PG 18:2_18:0

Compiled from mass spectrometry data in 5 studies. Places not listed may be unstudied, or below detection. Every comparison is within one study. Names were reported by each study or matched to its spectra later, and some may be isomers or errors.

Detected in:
blood serum (Homo sapiens) [1 study]
liver (Macaca fascicularis) [1 study]
blood serum (Macaca fascicularis) [1 study]
hepatic portal vein serum (Macaca fascicularis) [1 study]
blood serum (Mus musculus) [1 study]

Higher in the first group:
high-fat diet vs chow diet, both with plain water — serum of adult male C57BL/6 mice — 3.6-fold (n=11)
low-fiber purified diet vs chow, both with anti-PD-1 — serum of female C57BL/6J mice bearing subcutaneous tumors — 5.8-fold (n=8)

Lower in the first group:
deoxycholic acid in drinking water vs plain water, both on chow diet — serum of adult male C57BL/6 mice — 1.5-fold (n=11)
esophageal adenocarcinoma vs healthy normal esophagus — esophageal biopsy tissue from patients — 1.9-fold (n=10)